## DEAD-box ATP-dependent RNA helicase 26 (RH26) in Arabidopsis thaliana

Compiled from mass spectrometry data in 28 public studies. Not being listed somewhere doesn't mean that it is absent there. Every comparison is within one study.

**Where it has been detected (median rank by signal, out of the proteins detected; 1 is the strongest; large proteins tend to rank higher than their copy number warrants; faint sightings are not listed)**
- seedling (Arabidopsis thaliana with Actinacidiphila bryophytorum) [no. 980 of 2400 (1 study)]
- whole plant [no. 1500 of 5600 (4 studies, 1100 to 2800)]
- mature pollen [no. 1500 of 3700 (1 study)]
- seedling (Arabidopsis thaliana with Actinacidiphila cocklensis) [no. 1300 of 2400 (1 study)]
- embryo [no. 1200 of 1900 (1 study)]
- seedling [no. 1900 of 4500 (10 studies, middle half 1400 to 2700)]
- leaf [no. 1700 of 3200 (2 studies, 1400 to 1900)]
- shoot [no. 2200 of 5200 (4 studies, 1700 to 3900)]
- cultured cells [no. 2100 of 3500 (1 study)]
- cell suspension culture [no. 2500 of 4800 (1 study)]

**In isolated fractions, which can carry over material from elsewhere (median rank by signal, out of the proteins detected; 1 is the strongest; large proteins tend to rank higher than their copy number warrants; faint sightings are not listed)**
- chloroplasts [no. 680 of 3700 (1 study)]

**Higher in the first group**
- phosphate vs phosphate-starved [Arabidopsis thaliana suspension cell cultures]: 1.7-fold (n=4)
- 90 min twilight vs 0 min twilight in wild type [rosettes of Arabidopsis thaliana Col-0 plants grown in 12 h light/12 h dark]: 1.8-fold (n=4)
- imbibed (48 h) vs after-ripened seeds, monosomal fraction [seeds of Arabidopsis thaliana accession Col-0]: 3.1-fold (n=3)
- clpc1 mutant vs wild type [seedlings of Arabidopsis thaliana Col-0]: 5.2-fold (n=3)
- gun1-101 clpc1 double mutant (20 days) vs wild type (11 days) [seedlings of Arabidopsis thaliana Col-0]: 4.2-fold (n=3)
- 72 h white light vs 0 h (etiolated) [whole seedlings of Arabidopsis thaliana Col-0 grown 3 days in the dark]: 1.6-fold (n=3)
- 96 h white light vs 0 h (etiolated) [whole seedlings of Arabidopsis thaliana Col-0 grown 3 days in the dark]: 1.9-fold (n=3)
- var1-1 mutant vs wild type, under cold stress at 12 °C [whole Arabidopsis thaliana plants]: 2.4-fold (n=3)
- 48 h phosphate resupply vs continued phosphate starvation [shoots of Arabidopsis thaliana seedlings]: 4.5-fold (n=4)
- proUBQ10::sfGFP-MfnG (OMY-producing) vs wild type [shoots of 14-day-old Arabidopsis thaliana seedlings grown on MS Gelzan plates]: 1.6-fold (n=3)

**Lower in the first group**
- Cvi-0 vs Col-0, imbibed seeds, monosomal fraction [seeds of Arabidopsis thaliana accession Cvi-0 vs seeds of Arabidopsis thaliana accession Col-0]: 4.4-fold (n=3)
- Cvi-0 vs Col-0, imbibed seeds, polysomal fraction [seeds of Arabidopsis thaliana accession Cvi-0 vs seeds of Arabidopsis thaliana accession Col-0]: 2.5-fold (n=3)
- cycloheximide (24 h) vs no cycloheximide (24 h), wild type [15-day-old Arabidopsis thaliana Col-0 seedlings grown on MS agar with 1% sucrose]: 1.7-fold (n=5)
- carbon starvation vs control with carbon [Arabidopsis thaliana Col-0 plants]: 3.1-fold (n=4)
- nitrogen starvation vs control with nitrogen [Arabidopsis thaliana Col-0 plants]: 11-fold (n=4)
- nitrogen starvation vs control with nitrogen, in atg5 knockout [Arabidopsis thaliana plants]: 16-fold (n=4)
- carbon starvation vs control with carbon, in atg7 knockout [Arabidopsis thaliana plants]: 1.5-fold (n=4); this study has 3 more such comparisons